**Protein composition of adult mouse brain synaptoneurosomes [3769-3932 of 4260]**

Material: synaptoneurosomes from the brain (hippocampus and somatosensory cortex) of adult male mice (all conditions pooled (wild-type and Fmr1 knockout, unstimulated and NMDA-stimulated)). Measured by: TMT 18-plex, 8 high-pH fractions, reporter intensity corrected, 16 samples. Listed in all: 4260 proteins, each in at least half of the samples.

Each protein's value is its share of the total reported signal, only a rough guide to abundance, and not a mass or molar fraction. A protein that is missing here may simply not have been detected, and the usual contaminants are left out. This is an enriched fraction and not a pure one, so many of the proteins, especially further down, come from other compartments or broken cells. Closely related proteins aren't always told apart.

3769. Selenot Thioredoxin reductase-like selenoprotein T	6.3 ppm
3770. Dync2i2 Cytoplasmic dynein 2 intermediate chain 2	6.3 ppm
3771. Epb42 Protein 4.2	6.3 ppm
3772. Tmem163 Transmembrane protein 163	6.3 ppm
3773. Fam13c Protein FAM13C	6.2 ppm
3774. Cdk5rap3 CDK5 regulatory subunit-associated protein 3	6.2 ppm
3775. Hycc1 Hyccin	6.2 ppm
3776. Stard10 START domain-containing protein 10	6.2 ppm
3777. Wwp1 NEDD4-like E3 ubiquitin-protein ligase WWP1	6.1 ppm
3778. Mctp1 Multiple C2 and transmembrane domain-containing protein 1	6.1 ppm
3779. Lsm8 U6 snRNA-associated Sm-like protein LSm8	6.1 ppm
3780. Ranbp10 Ran-binding protein 10	6.1 ppm
3781. Ccdc124 Coiled-coil domain-containing protein 124	6 ppm
3782. Mrpl41 Large ribosomal subunit protein mL41	6 ppm
3783. Dennd11 DENN domain-containing protein 11	6 ppm
3784. Naa30 N-alpha-acetyltransferase 30	6 ppm
3785. Kcnn2 Small conductance calcium-activated potassium channel protein 2	6 ppm
3786. Lrp4 Low-density lipoprotein receptor-related protein 4	6 ppm
3787. Cmtm4 CKLF-like MARVEL transmembrane domain-containing protein 4	5.9 ppm
3788. Nfxl1 Nuclear transcription factor, X-box binding-like 1	5.9 ppm
3789. Ncln BOS complex subunit NCLN	5.9 ppm
3790. Acan Aggrecan core protein	5.9 ppm
3791. Nbas Neuroblastoma amplified sequence	5.9 ppm
3792. Cspg4 Chondroitin sulfate proteoglycan 4	5.9 ppm
3793. Acox3 Peroxisomal acyl-coenzyme A oxidase 3	5.9 ppm
3794. Maea E3 ubiquitin-protein transferase MAEA	5.9 ppm
3795. Grik2 Glutamate receptor ionotropic, kainate 2	5.9 ppm
3796. Ythdf3 YTH domain-containing family protein 3	5.9 ppm
3797. Rmdn1 Regulator of microtubule dynamics protein 1	5.9 ppm
3798. Vstm2b V-set and transmembrane domain-containing protein 2B	5.9 ppm
3799. Chd4 Chromodomain-helicase-DNA-binding protein 4	5.9 ppm
3800. Commd4 COMM domain-containing protein 4	5.8 ppm
3801. Ptbp2 Polypyrimidine tract-binding protein 2	5.8 ppm
3802. Memo1 Protein MEMO1	5.8 ppm
3803. Igbp1 Immunoglobulin-binding protein 1	5.8 ppm
3804. Irs1 Insulin receptor substrate 1	5.8 ppm
3805. Lrfn5 Leucine-rich repeat and fibronectin type-III domain-containing protein 5	5.8 ppm
3806. Tmem201 Transmembrane protein 201	5.7 ppm
3807. Nup98 Nuclear pore complex protein Nup98-Nup96	5.7 ppm
3808. Zdhhc18 Palmitoyltransferase ZDHHC18	5.7 ppm
3809. Csnk1g1 Casein kinase I isoform gamma-1	5.7 ppm
3810. Lman1 Protein ERGIC-53	5.7 ppm
3811. Aspscr1 Tether containing UBX domain for GLUT4	5.7 ppm
3812. Washc3 WASH complex subunit 3	5.7 ppm
3813. Plekhg5 Pleckstrin homology domain-containing family G member 5	5.6 ppm
3814. Mtmr6 Phosphatidylinositol-3,5-bisphosphate 3-phosphatase MTMR6	5.6 ppm
3815. Trappc5 Trafficking protein particle complex subunit 5	5.6 ppm
3816. Mrpl13 Large ribosomal subunit protein uL13m	5.5 ppm
3817. Atg13 Autophagy-related protein 13	5.5 ppm
3818. Ccs Copper chaperone for superoxide dismutase	5.5 ppm
3819. Bles03 UPF0696 protein C11orf68 homolog	5.5 ppm
3820. Mrps26 Small ribosomal subunit protein mS26	5.5 ppm
3821. 5730455P16Rik Protein Njmu-R1	5.4 ppm
3822. Itch E3 ubiquitin-protein ligase Itchy	5.4 ppm
3823. Copb1 Coatomer subunit beta	5.4 ppm
3824. Gsdme Gasdermin-E	5.4 ppm
3825. Coq8b Atypical kinase COQ8B, mitochondrial	5.4 ppm
3826. Ddc Aromatic-L-amino-acid decarboxylase	5.4 ppm
3827. Kctd17 Potassium channel tetramerisation domain containing 17	5.4 ppm
3828. Vasp Vasodilator-stimulated phosphoprotein	5.4 ppm
3829. Ube2ql1 Ubiquitin-conjugating enzyme E2Q-like protein 1	5.4 ppm
3830. Q8VE95 UPF0598 protein C8orf82 homolog	5.3 ppm
3831. Mrps14 Small ribosomal subunit protein uS14m	5.3 ppm
3832. Osbpl2 Oxysterol-binding protein-related protein 2	5.3 ppm
3833. Hnrnpul1 Heterogeneous nuclear ribonucleoprotein U-like protein 1	5.3 ppm
3834. Samd14 Sterile alpha motif domain-containing protein 14	5.3 ppm
3835. Abcc1 Multidrug resistance-associated protein 1	5.3 ppm
3836. Msto1 Protein misato homolog 1	5.2 ppm
3837. Serinc1 Serine incorporator 1	5.2 ppm
3838. Mfn1 Mitofusin-1	5.2 ppm
3839. Atg16l1 Autophagy-related protein 16-1	5.2 ppm
3840. Csnk1e Casein kinase I isoform epsilon	5.2 ppm
3841. Podxl2 Podocalyxin-like protein 2	5.2 ppm
3842. Unc5a Netrin receptor UNC5A	5.2 ppm
3843. Angel2 Protein angel homolog 2	5.2 ppm
3844. Gramd4 GRAM domain-containing protein 4	5.2 ppm
3845. Rpa2 Replication protein A 32 kDa subunit	5.1 ppm
3846. Kcnj4 Inward rectifier potassium channel 4	5.1 ppm
3847. Mtnd5 NADH-ubiquinone oxidoreductase chain 5	5.1 ppm
3848. Vps41 Vacuolar protein sorting-associated protein 41 homolog	5.1 ppm
3849. Lpin2 Phosphatidate phosphatase LPIN2	5.1 ppm
3850. Mrps9 Small ribosomal subunit protein uS9m	5.1 ppm
3851. Trappc2 Trafficking protein particle complex subunit 2	5.1 ppm
3852. Smchd1 Structural maintenance of chromosomes flexible hinge domain-containing protein 1	5.1 ppm
3853. Eif3l Eukaryotic translation initiation factor 3 subunit L	5.1 ppm
3854. Rbm15 RNA-binding protein 15	5.1 ppm
3855. Pja2 E3 ubiquitin-protein ligase Praja-2	5.1 ppm
3856. Tab3 TGF-beta-activated kinase 1 and MAP3K7-binding protein 3	5.1 ppm
3857. Nup210 Nuclear pore membrane glycoprotein 210	5.1 ppm
3858. Vip VIP peptides	5.1 ppm
3859. Coq3 Ubiquinone biosynthesis O-methyltransferase, mitochondrial	5 ppm
3860. Mertk Tyrosine-protein kinase Mer	5 ppm
3861. Cryl1 Lambda-crystallin homolog	5 ppm
3862. Ufsp2 Ufm1-specific protease 2	4.9 ppm
3863. Zyg11b Protein zyg-11 homolog B	4.9 ppm
3864. Ppp1r37 Protein phosphatase 1 regulatory subunit 37	4.9 ppm
3865. Klhl26 Kelch-like protein 26	4.9 ppm
3866. Atrx Transcriptional regulator ATRX	4.9 ppm
3867. Tmed5 Transmembrane emp24 domain-containing protein 5	4.8 ppm
3868. L3hypdh Trans-L-3-hydroxyproline dehydratase	4.8 ppm
3869. Nucb1 Nucleobindin-1	4.8 ppm
3870. Ddx17 Probable ATP-dependent RNA helicase DDX17	4.8 ppm
3871. Cyb5r4 Cytochrome b5 reductase 4	4.8 ppm
3872. Slitrk2 SLIT and NTRK-like protein 2	4.8 ppm
3873. Acot8 Acyl-coenzyme A thioesterase 8	4.8 ppm
3874. P4htm Transmembrane prolyl 4-hydroxylase	4.8 ppm
3875. Cdh8 Cadherin-8	4.8 ppm
3876. Ubxn1 UBX domain-containing protein 1	4.8 ppm
3877. Nat14 Probable N-acetyltransferase 14	4.7 ppm
3878. Sparc SPARC	4.7 ppm
3879. Tbr1/Eomes T-box brain protein 1	4.7 ppm
3880. Nos1ap Carboxyl-terminal PDZ ligand of neuronal nitric oxide synthase protein	4.7 ppm
3881. Irgq Immunity-related GTPase family Q protein	4.7 ppm
3882. Lyplal1 Lysophospholipase-like protein 1	4.6 ppm
3883. Tbc1d15 TBC1 domain family member 15	4.6 ppm
3884. Tnfaip8 Tumor necrosis factor alpha-induced protein 8	4.6 ppm
3885. Lsm2 U6 snRNA-associated Sm-like protein LSm2	4.6 ppm
3886. Trak1 Trafficking kinesin-binding protein 1	4.6 ppm
3887. Gpsm1 G-protein-signaling modulator 1	4.6 ppm
3888. Wdsub1 WD repeat, SAM and U-box domain-containing protein 1	4.6 ppm
3889. Ano3 Anoctamin-3	4.6 ppm
3890. Rnf2/Ring1 E3 ubiquitin-protein ligase RING2	4.6 ppm
3891. Ptk7 Inactive tyrosine-protein kinase 7	4.6 ppm
3892. Golga3 Golgin subfamily A member 3	4.6 ppm
3893. Tcf25 Ribosome quality control complex subunit TCF25	4.5 ppm
3894. Mrpl23 Large ribosomal subunit protein uL23m	4.5 ppm
3895. Ipo4 Importin-4	4.5 ppm
3896. Stx18 Syntaxin-18	4.5 ppm
3897. Sts Steryl-sulfatase	4.5 ppm
3898. Hivep2 Transcription factor HIVEP2	4.5 ppm
3899. Ptprr Receptor-type tyrosine-protein phosphatase R	4.5 ppm
3900. Napepld N-acyl-phosphatidylethanolamine-hydrolyzing phospholipase D	4.5 ppm
3901. Plxdc2 Plexin domain-containing protein 2	4.5 ppm
3902. Capn7 Calpain-7	4.4 ppm
3903. Eif3m Eukaryotic translation initiation factor 3 subunit M	4.4 ppm
3904. Clic1 Chloride intracellular channel protein 1	4.4 ppm
3905. Rbm17 Splicing factor 45	4.4 ppm
3906. Cpne8 Copine-8	4.4 ppm
3907. Slc26a1 Sulfate anion transporter 1	4.4 ppm
3908. Fibcd1 Fibrinogen C domain-containing protein 1	4.4 ppm
3909. Vps39 Vam6/Vps39-like protein	4.4 ppm
3910. Dcc Netrin receptor DCC	4.4 ppm
3911. Frmd8 FERM domain-containing protein 8	4.3 ppm
3912. Abca1 Phospholipid-transporting ATPase ABCA1	4.2 ppm
3913. Yjefn3 YjeF N-terminal domain-containing protein 3	4.2 ppm
3914. Abcb9 ABC-type oligopeptide transporter ABCB9	4.2 ppm
3915. Sec16b Protein transport protein Sec16B	4.2 ppm
3916. Hapln3 Hyaluronan and proteoglycan link protein 3	4.2 ppm
3917. Islr2 Immunoglobulin superfamily containing leucine-rich repeat protein 2	4.2 ppm
3918. Wdr41 WD repeat-containing protein 41	4.2 ppm
3919. Cblb E3 ubiquitin-protein ligase CBL-B	4.2 ppm
3920. Ptp4a1 Protein tyrosine phosphatase type IVA 1	4.2 ppm
3921. Lrfn4 Leucine-rich repeat and fibronectin type-III domain-containing protein 4	4.2 ppm
3922. Gfm2 Ribosome-releasing factor 2, mitochondrial	4.2 ppm
3923. Fam91a1 Protein FAM91A1	4.2 ppm
3924. Q9D9H8 Mitochondrial protein C2orf69 homolog	4.1 ppm
3925. Stmn4 Stathmin-4	4.1 ppm
3926. Ripor2 Rho family-interacting cell polarization regulator 2	4.1 ppm
3927. Kcnh7 Voltage-gated inwardly rectifying potassium channel KCNH7	4.1 ppm
3928. B4galnt1 Beta-1,4 N-acetylgalactosaminyltransferase 1	4.1 ppm
3929. Srp9 Signal recognition particle 9 kDa protein	4.1 ppm
3930. Erbin Erbin	4.1 ppm
3931. Copb2 Coatomer subunit beta'	4 ppm
3932. Hid1 Protein HID1	4 ppm